**Triosephosphate isomerase (LOC100191222) in Zea mays [B4FTJ0]**

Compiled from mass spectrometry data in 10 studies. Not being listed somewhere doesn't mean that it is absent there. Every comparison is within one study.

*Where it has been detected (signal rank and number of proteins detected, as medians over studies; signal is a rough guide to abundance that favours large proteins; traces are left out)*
  leaf | #64 of 1500 (3 studies, 34 to 120)
  leaf (Zea mays with Bipolaris maydis) | #130 of 680 (1 study)
  root (Zea mays with Herbaspirillum seropedicae) | #220 of 1000 (1 study)
  root | #270 of 1000 (4 studies, 140 to 480)
  callus | #750 of 1400 (1 study)
  embryo | #970 of 1700 (1 study)

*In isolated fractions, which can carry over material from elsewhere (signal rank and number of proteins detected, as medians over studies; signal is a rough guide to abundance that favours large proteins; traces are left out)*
  leaf, depleted of abundant proteins | #25 of 2100 (1 study)
  root apoplast, apoplastic fluid | #190 of 1200 (1 study)

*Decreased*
  SLB-resistant line L66 vs susceptible line L51, 4 days after B. maydis inoculation — leaves of popcorn (Zea mays) inbred plants at V4 stage inoculated with Bipolaris maydis — 7.8x (n=3)
  drought (10 days) vs well-watered, in inbred B73 — RuBisCO-depleted leaf extracts of maize inbred B73 — 1.8x (n=3)
  PEG osmotic stress vs control in tolerant line — leaves of popcorn maize seedlings of the osmotic-tolerant inbred line 1824-2 — 3.1x (n=3)
  PEG osmotic stress vs control in sensitive line — leaves of popcorn maize seedlings of the osmotic-sensitive inbred line 1877-3 — 5.3x (n=3)
  low nitrogen (10% N) vs high nitrogen (100% N) — roots of popcorn inbred line P2 (high nitrogen use efficiency) at V6 stage — 1.9x (n=3)